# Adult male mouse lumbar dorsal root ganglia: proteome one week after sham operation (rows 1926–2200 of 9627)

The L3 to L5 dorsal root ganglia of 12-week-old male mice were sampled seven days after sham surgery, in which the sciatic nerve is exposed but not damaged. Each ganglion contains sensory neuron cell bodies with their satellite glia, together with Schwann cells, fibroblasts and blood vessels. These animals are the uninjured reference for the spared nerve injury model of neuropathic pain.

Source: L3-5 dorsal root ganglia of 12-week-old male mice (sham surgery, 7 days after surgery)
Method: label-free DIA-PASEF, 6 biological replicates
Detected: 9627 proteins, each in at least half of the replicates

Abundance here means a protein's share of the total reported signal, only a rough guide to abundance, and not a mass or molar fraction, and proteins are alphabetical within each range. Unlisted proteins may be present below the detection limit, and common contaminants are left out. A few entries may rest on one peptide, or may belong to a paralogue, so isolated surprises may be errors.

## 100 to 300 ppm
Banf1 Barrier-to-autointegration factor [O54962]
Ebp 3-beta-hydroxysteroid-Delta(8),Delta(7)-isomerase [P70245]
Gstk1 Glutathione S-transferase kappa 1 [Q9DCM2]
Hdgfl2 Hepatoma-derived growth factor-related protein 2 [Q3UMU9]
Mapk10/Mapk8/Mapk9 Mitogen-activated protein kinase 10 [Q61831]

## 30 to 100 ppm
Aacs Acetoacetyl-CoA synthetase [Q9D2R0]
Abcf2 ATP-binding cassette sub-family F member 2 [Q99LE6]
Acad9 Complex I assembly factor ACAD9, mitochondrial [Q8JZN5]
Acsf2 Medium-chain acyl-CoA ligase ACSF2, mitochondrial [Q8VCW8]
Acsl1 Long-chain-fatty-acid--CoA ligase 1 [P41216]
Acyp1 Acylphosphatase-1 [P56376]
Afg3l1/Afg3l2 Mitochondrial inner membrane m-AAA protease component AFG3L1 [Q920A7]
Afg3l2 Mitochondrial inner membrane m-AAA protease component AFG3L2 [Q8JZQ2]
Agpat3 1-acyl-sn-glycerol-3-phosphate acyltransferase gamma [Q9D517]
Agps Alkyldihydroxyacetonephosphate synthase, peroxisomal [Q8C0I1]
Aip AH receptor-interacting protein [O08915]
Ampd1/Ampd3 AMP deaminase 1 [Q3V1D3]
Anapc2 Anaphase-promoting complex subunit 2 [Q8BZQ7]
Ankrd17 Ankyrin repeat domain-containing protein 17 [Q99NH0]
Ap3s1 AP-3 complex subunit sigma-1 [Q9DCR2]
Apeh Acylamino-acid-releasing enzyme [Q8R146]
App Amyloid-beta precursor protein [P12023]
Arap1 Arf-GAP with Rho-GAP domain, ANK repeat and PH domain-containing protein 1 [Q4LDD4]
Arfgef2 Brefeldin A-inhibited guanine nucleotide-exchange protein 2 [A2A5R2]
Arhgap1 Rho GTPase-activating protein 1 [Q5FWK3]
Asap1 Arf-GAP with SH3 domain, ANK repeat and PH domain-containing protein 1 [Q9QWY8]
Asl Argininosuccinate lyase [Q91YI0]
Asph Aspartyl/asparaginyl beta-hydroxylase [Q8BSY0]
Atad1 Outer mitochondrial transmembrane helix translocase [Q9D5T0]
Atp5mk ATP synthase F(0) complex subunit k, mitochondrial [Q78IK2]
Atxn2 Ataxin-2 [O70305]
Bax Apoptosis regulator BAX [Q07813]
Baz1b Tyrosine-protein kinase BAZ1B [Q9Z277]
Baz2a Bromodomain adjacent to zinc finger domain protein 2A [Q91YE5]
Bclaf1 Bcl-2-associated transcription factor 1 [Q8K019]
Borcs7 BLOC-1-related complex subunit 7 [Q9CRC6]
Brox BRO1 domain-containing protein BROX [Q8K2Q7]
Bzw2
C2cd2 C2 domain-containing protein 2 [E9Q3C1]
Cacna2d1 Voltage-dependent calcium channel subunit alpha-2/delta-1 [O08532]
Cadm1 Cell adhesion molecule 1 [Q8R5M8]
Calca
Capn5 Calpain-5 [O08688]
Castor2 Cytosolic arginine sensor for mTORC1 subunit 2 [Q8CAB8]
Cav2 Caveolin-2 [Q9WVC3]
Cenpv Centromere protein V [Q9CXS4]
Cfb Complement factor B [P04186]
Cfh Complement factor H [P06909]
Chl1 Neural cell adhesion molecule L1-like protein [P70232]
Chmp2a Charged multivesicular body protein 2a [Q9DB34]
Cirbp Cold-inducible RNA-binding protein [P60824]
Cisd3 CDGSH iron-sulfur domain-containing protein 3, mitochondrial [B1AR13]
Cldn1 Claudin-1 [O88551]
Cluh Clustered mitochondria protein homolog [Q5SW19]
Cmbl Carboxymethylenebutenolidase homolog [Q8R1G2]
Cnrip1 CB1 cannabinoid receptor-interacting protein 1 [Q5M8N0]
Cntnap1 Contactin-associated protein 1 [O54991]
Col3a1 Collagen alpha-1(III) chain [P08121]
Copg2 Coatomer subunit gamma-2 [Q9QXK3]
Cops6 COP9 signalosome complex subunit 6 [O88545]
Cpne2 Copine-2 [P59108]
Crk Adapter molecule crk [Q64010]
Crkl Crk-like protein [P47941]
Crot Peroxisomal carnitine O-octanoyltransferase [Q9DC50]
Cstb Cystatin-B [Q62426]
Cts8/Ctsl Cathepsin 8 [Q9JI81]
Cybc1 Cytochrome b-245 chaperone 1 [Q3TYS2]
Ddx19a ATP-dependent RNA helicase DDX19A [Q61655]
Denr Density-regulated protein [Q9CQJ6]
Dhcr24 Delta(24)-sterol reductase [Q8VCH6]
Dhrs7b Dehydrogenase/reductase SDR family member 7B [Q99J47]
Diablo Diablo IAP-binding mitochondrial protein [Q9JIQ3]
Diras1 GTP-binding protein Di-Ras1 [Q91Z61]
Dmtn Dematin [Q9WV69]
Dnajb4 DnaJ homolog subfamily B member 4 [Q9D832]
Dnajc5 DnaJ homolog subfamily C member 5 [P60904]
Edf1 Endothelial differentiation-related factor 1 [Q9JMG1]
Eeig2 EEIG family member 2 [Q8BQS4]
Efl1 Elongation factor-like GTPase 1 [Q8C0D5]
Eftud2 116 kDa U5 small nuclear ribonucleoprotein component [O08810]
Eif2b2 Translation initiation factor eIF2B subunit beta [Q99LD9]
Eif4g3 Eukaryotic translation initiation factor 4 gamma 3 [Q80XI3]
Eipr1 EARP and GARP complex-interacting protein 1 [Q8K0G5]
Elavl3 ELAV-like protein 3 [Q60900]
Elovl5 Very long chain fatty acid elongase 5 [Q8BHI7]
Emb Embigin [P21995]
Emc7 Endoplasmic reticulum membrane protein complex subunit 7 [Q9EP72]
Epm2aip1 EPM2A-interacting protein 1 [Q8VEH5]
Extl2 Exostosin-like 2 [Q9ES89]
F13a1 Coagulation factor XIII A chain [Q8BH61]
Fads2 Acyl-CoA 6-desaturase [Q9Z0R9]
Fam98a Protein FAM98A [Q3TJZ6]
Farp1 FERM, ARHGEF and pleckstrin domain-containing protein 1 [F8VPU2]
Fdft1 Squalene synthase [P53798]
Fgf13 Fibroblast growth factor 13 [P70377]
Fkbp1b Peptidyl-prolyl cis-trans isomerase FKBP1B [Q9Z2I2]
Fmo2 Dimethylaniline monooxygenase [N-oxide-forming] 2 [Q8K2I3]
Fnbp1 Formin-binding protein 1 [Q80TY0]
Fnta Protein farnesyltransferase/geranylgeranyltransferase type-1 subunit alpha [Q61239]
Fntb Protein farnesyltransferase subunit beta [Q8K2I1]
Fyn/Yes1 Tyrosine-protein kinase Fyn [P39688]
Gabarap/Gabarapl1/Gabarapl2 Gamma-aminobutyric acid receptor-associated protein [Q9DCD6]
Gabarapl1 Gamma-aminobutyric acid receptor-associated protein-like 1 [Q8R3R8]
Gabbr1 Gamma-aminobutyric acid type B receptor subunit 1 [Q9WV18]
Galnt17 Polypeptide N-acetylgalactosaminyltransferase 17 [Q7TT15]
Gatd1 Glutamine amidotransferase-like class 1 domain-containing protein 1 [Q8BFQ8]
Gbe1 1,4-alpha-glucan-branching enzyme [Q9D6Y9]
Gbp7 Guanylate-binding protein 7 [Q91Z40]
Gdpd1 Lysophospholipase D GDPD1 [Q9CRY7]
Get4 Golgi to ER traffic protein 4 homolog [Q9D1H7]
Ghdc GH3 domain-containing protein [Q99J23]
Gk Glycerol kinase [Q64516]
Gmpr/Gmpr2 GMP reductase 1 [Q9DCZ1]
Gmps GMP synthase [glutamine-hydrolyzing] [Q3THK7]
Gne Bifunctional UDP-N-acetylglucosamine 2-epimerase/N-acetylmannosamine kinase [Q91WG8]
Golga4 Golgin subfamily A member 4 [Q91VW5]
Gpaa1 GPI-anchor transamidase component GPAA1 [Q9WTK3]
H2-Q8/H2-T23 H-2 class I histocompatibility antigen, Q8 alpha chain [P14430]
Hebp2 Heme-binding protein 2 [Q9WU63]
Hook3 Protein Hook homolog 3 [Q8BUK6]
Hrg Histidine-rich glycoprotein [Q9ESB3]
Huwe1 E3 ubiquitin-protein ligase HUWE1 [Q7TMY8]
Ipo7 Importin-7 [Q9EPL8]
Itgav Integrin alpha-V [P43406]
Itih1 Inter-alpha-trypsin inhibitor heavy chain H1 [Q61702]
Itih2 Inter-alpha-trypsin inhibitor heavy chain H2 [Q61703]
Itm2b Integral membrane protein 2B [O89051]
Kpna3/Kpna4 Importin subunit alpha-4 [O35344]
Larp1 La-related protein 1 [Q6ZQ58]
Lclat1 Lysocardiolipin acyltransferase 1 [Q3UN02]
Ldah Lipid droplet-associated hydrolase [Q8BVA5]
Lgals3 Galectin-3 [P16110]
Lgals8 Galectin-8 [Q9JL15]
Lgals9 Galectin-9 [O08573]
Lmf2 Lipase maturation factor 2 [Q8C3X8]
Lrrfip2 Leucine-rich repeat flightless-interacting protein 2 [Q91WK0]
Lrsam1 E3 ubiquitin-protein ligase LRSAM1 [Q80ZI6]
Lsm2 U6 snRNA-associated Sm-like protein LSm2 [O35900]
Luc7l/Luc7l2 Putative RNA-binding protein Luc7-like 1 [Q9CYI4]
Lypla2 Acyl-protein thioesterase 2 [Q9WTL7]
Lyz2 Lysozyme C-2 [P08905]
Man2a2 Alpha-mannosidase 2x [Q8BRK9]
Map4k4/Mink1/Tnik Mitogen-activated protein kinase kinase kinase kinase 4 [P97820]
Mapk8ip1 C-Jun-amino-terminal kinase-interacting protein 1 [Q9WVI9]
Mapk8ip3/Spag9 C-Jun-amino-terminal kinase-interacting protein 3 [Q9ESN9]
Mcam Cell surface glycoprotein MUC18 [Q8R2Y2]
Mccc1 Methylcrotonoyl-CoA carboxylase subunit alpha, mitochondrial [Q99MR8]
Med15 Mediator of RNA polymerase II transcription subunit 15 [Q924H2]
Metap1 Methionine aminopeptidase 1 [Q8BP48]
Mgst1 Microsomal glutathione S-transferase 1 [Q91VS7]
Mme Neprilysin [Q61391]
Mrpl11 Large ribosomal subunit protein uL11m [Q9CQF0]
Mrps26 Small ribosomal subunit protein mS26 [Q80ZS3]
Mrps36
Mrps9 Small ribosomal subunit protein uS9m [Q9D7N3]
Mtarc1/Mtarc2 Mitochondrial amidoxime-reducing component 1 [Q9CW42]
Mtnd5 NADH-ubiquinone oxidoreductase chain 5 [P03921]
Mydgf Myeloid-derived growth factor [Q9CPT4]
Myo1a/Myo1b Unconventional myosin-Ia [O88329]
Naa25 N-alpha-acetyltransferase 25, NatB auxiliary subunit [Q8BWZ3]
Nans N-acetylneuraminate-9-phosphate synthase [Q99J77]
Ncoa5 Nuclear receptor coactivator 5 [Q91W39]
Ndst1 Bifunctional heparan sulfate N-deacetylase/N-sulfotransferase 1 [Q3UHN9]
Ndufs5 NADH dehydrogenase [ubiquinone] iron-sulfur protein 5 [Q99LY9]
Nedd4l E3 ubiquitin-protein ligase NEDD4-like [Q8CFI0]
Nedd8 Ubiquitin-like protein NEDD8 [P29595]
Nek7 Serine/threonine-protein kinase Nek7 [Q9ES74]
Nfia Nuclear factor 1 A-type [Q02780]
Nipsnap3b Protein NipSnap homolog 3B [Q9CQE1]
Nop56 Nucleolar protein 56 [Q9D6Z1]
Nqo2 Ribosyldihydronicotinamide dehydrogenase [quinone] [Q9JI75]
Nrbp2 Nuclear receptor-binding protein 2 [Q91V36]
Nucks1 Nuclear ubiquitous casein and cyclin-dependent kinase substrate 1 [Q80XU3]
Oxsr1 Serine/threonine-protein kinase OSR1 [Q6P9R2]
Pak1/Pak2/Pak3 Serine/threonine-protein kinase PAK 1 [O88643]
Pak2 Serine/threonine-protein kinase PAK 2 [Q8CIN4]
Pccb Propionyl-CoA carboxylase beta chain, mitochondrial [Q99MN9]
Pcyt1a/Pcyt1b Choline-phosphate cytidylyltransferase A [P49586]
Pdcd6 Programmed cell death protein 6 [P12815]
Pef1 Peflin [Q8BFY6]
Pepd Xaa-Pro dipeptidase [Q11136]
Pex14 Peroxisomal membrane protein PEX14 [Q9R0A0]
Pgls 6-phosphogluconolactonase [Q9CQ60]
Pin1 Peptidyl-prolyl cis-trans isomerase NIMA-interacting 1 [Q9QUR7]
Plcg2 1-phosphatidylinositol 4,5-bisphosphate phosphodiesterase gamma-2 [Q8CIH5]
Plscr3 Phospholipid scramblase 3 [Q9JIZ9]
Plxdc2 Plexin domain-containing protein 2 [Q9DC11]
Pnpt1 Polyribonucleotide nucleotidyltransferase 1, mitochondrial [Q8K1R3]
Ppfia3 Liprin-alpha-3 [P60469]
Ppp1cc Serine/threonine-protein phosphatase PP1-gamma catalytic subunit [P63087]
Ppp1r12c Protein phosphatase 1 regulatory subunit 12C [Q3UMT1]
Ppp1r21 Protein phosphatase 1 regulatory subunit 21 [Q3TDD9]
Prep Prolyl endopeptidase [Q9QUR6]
Prkaa1 5'-AMP-activated protein kinase catalytic subunit alpha-1 [Q5EG47]
Prrg3 Transmembrane gamma-carboxyglutamic acid protein 3 [Q6PAQ9]
Prune1 Exopolyphosphatase PRUNE1 [Q8BIW1]
Ptrh2 Peptidyl-tRNA hydrolase 2, mitochondrial [Q8R2Y8]
Pycr2 Pyrroline-5-carboxylate reductase 2 [Q922Q4]
Qki KH domain-containing RNA-binding protein QKI [Q9QYS9]
Rbm19 Probable RNA-binding protein 19 [Q8R3C6]
Rbm39 RNA-binding protein 39 [Q8VH51]
Rbm8a RNA-binding protein 8A [Q9CWZ3]
Rbp1 Retinol-binding protein 1 [Q00915]
Rcn2 Reticulocalbin-2 [Q8BP92]
Rcn3 Reticulocalbin-3 [Q8BH97]
Rexo2 Oligoribonuclease, mitochondrial [Q9D8S4]
Rheb GTP-binding protein Rheb [Q921J2]
Rps6ka3 Ribosomal protein S6 kinase alpha-3 [P18654]
Sap130 Histone deacetylase complex subunit SAP130 [Q8BIH0]
Sar1b Small COPII coat GTPase SAR1B [Q9CQC9]
Scarb2 Lysosome membrane protein 2 [O35114]
Serpinf1 Pigment epithelium-derived factor [P97298]
Serpinf2 Alpha-2-antiplasmin [Q61247]
Sf3a1 Splicing factor 3A subunit 1 [Q8K4Z5]
Sft2d2 Vesicle transport protein SFT2B [Q8VD57]
Sh3bgrl2 SH3 domain-binding glutamic acid-rich-like protein 2 [Q8BG73]
Sh3gl2 Endophilin-A1 [Q62420]
Shmt2 Serine hydroxymethyltransferase, mitochondrial [Q9CZN7]
Slc25a20 Mitochondrial carnitine/acylcarnitine carrier protein [Q9Z2Z6]
Smad2 Mothers against decapentaplegic homolog 2 [Q62432]
Smap1 Stromal membrane-associated protein 1 [Q91VZ6]
Smg5 Nonsense-mediated mRNA decay factor SMG5 [Q6ZPY2]
Snap47 Synaptosomal-associated protein 47 [Q8R570]
Snta1 Alpha-1-syntrophin [Q61234]
Snx18 Sorting nexin-18 [Q91ZR2]
Sorl1 Sortilin-related receptor [O88307]
Spcs1 Signal peptidase complex subunit 1 [Q9D958]
Sqstm1 Sequestosome-1 [Q64337]
Src Proto-oncogene tyrosine-protein kinase Src [P05480]
Srm Spermidine synthase [Q64674]
Srrm2 Serine/arginine repetitive matrix protein 2 [Q8BTI8]
Srrt Serrate RNA effector molecule homolog [Q99MR6]
Srsf9 Serine/arginine-rich splicing factor 9 [Q9D0B0]
Stam/Stam2 Signal transducing adapter molecule 1 [P70297]
Stim1 Stromal interaction molecule 1 [P70302]
Stk24 Serine/threonine-protein kinase 24 [Q99KH8]
Stom Stomatin [P54116]
Svip Small VCP/p97-interacting protein [Q3UZP4]
Tbl2 Transducin beta-like protein 2 [Q9R099]
Thada tRNA (32-2'-O)-methyltransferase regulator THADA [A8C756]
Tia1/Tial1 Cytotoxic granule associated RNA binding protein TIA1 [P52912]
Tial1 Nucleolysin TIAR [P70318]
Tjp2 Tight junction protein 2 [Q9Z0U1]
Tm9sf4 Transmembrane 9 superfamily member 4 [Q8BH24]
Tmem30a Cell cycle control protein 50A [Q8VEK0]
Tmem33 Transmembrane protein 33 [Q9CR67]
Tmsb10 Thymosin beta-10 [Q6ZWY8]
Tnpo1 Transportin-1 [Q8BFY9]
Tns3 Tensin-3 [Q5SSZ5]
Tom1 Target of Myb1 membrane trafficking protein [O88746]
Tomm40 Mitochondrial import receptor subunit TOM40 homolog [Q9QYA2]
Trappc3 Trafficking protein particle complex subunit 3 [O55013]
Trio Triple functional domain protein [Q0KL02]
Uba5 Ubiquitin-like modifier-activating enzyme 5 [Q8VE47]
Ube2d1/Ube2d2/Ube2d3 Ubiquitin-conjugating enzyme E2 D1 [P61080]
Ube2h Ubiquitin-conjugating enzyme E2 H [P62257]
Ube2i SUMO-conjugating enzyme UBC9 [P63280]
Ube2z Ubiquitin-conjugating enzyme E2 Z [Q3UE37]
Ube3a Ubiquitin-protein ligase E3A [O08759]
Ubfd1 Ubiquitin domain-containing protein UBFD1 [Q78JW9]
Ufd1 Ubiquitin recognition factor in ER-associated degradation protein 1 [P70362]
Urod Uroporphyrinogen decarboxylase [P70697]
Usp15/Usp4 Ubiquitin carboxyl-terminal hydrolase 15 [Q8R5H1]
Usp7 Ubiquitin carboxyl-terminal hydrolase 7 [Q6A4J8]
Vps26a Vacuolar protein sorting-associated protein 26A [P40336]
Vps26b Vacuolar protein sorting-associated protein 26B [Q8C0E2]
Vti1b Vesicle transport through interaction with t-SNAREs homolog 1B [O88384]
Vwa8 von Willebrand factor A domain-containing protein 8 [Q8CC88]
Wdr7 WD repeat-containing protein 7 [Q920I9]
Wnk1 Serine/threonine-protein kinase WNK1 [P83741]
Xpnpep1 Xaa-Pro aminopeptidase 1 [Q6P1B1]
Zdhhc17 Palmitoyltransferase ZDHHC17 [Q80TN5]
Zmym4 Zinc finger MYM-type protein 4 [A2A791]
Znf638 Zinc finger protein 638 [Q61464]
Zpr1 Zinc finger protein ZPR1 [Q62384]